# nahoda (GH04942p) in Drosophila melanogaster

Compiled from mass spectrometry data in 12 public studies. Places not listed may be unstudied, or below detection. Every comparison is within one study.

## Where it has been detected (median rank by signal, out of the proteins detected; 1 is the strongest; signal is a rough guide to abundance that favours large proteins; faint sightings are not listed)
* trachea — #360 of 700 (1 study)
* female reproductive tract — #870 of 1700 (1 study)
* head — #1700 of 5300 (3 studies, 970 to 2600)
* prepupa — #2300 of 6900 (1 study)
* whole body — #2200 of 4900 (2 studies, 2100 to 2200)
* larva — #2600 of 5100 (2 studies, 2500 to 2800)
* testis — #3400 of 5700 (1 study)

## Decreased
* P. entomophila infection (6 h) vs uninfected [dissected guts of adult male Drosophila melanogaster]: 2-fold (n=5)
* salm knockdown vs wild type [indirect flight muscles of adult Drosophila melanogaster]: 1.5-fold (n=2)

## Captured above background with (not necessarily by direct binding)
* active TurboID-Rab2 Q65L vs inactive TurboID-Rab2 S20N [streptavidin pull-downs of biotinylated proteins from flies with pan-neuronal expression of TurboID-Rab2]: 2.2-fold (n=4)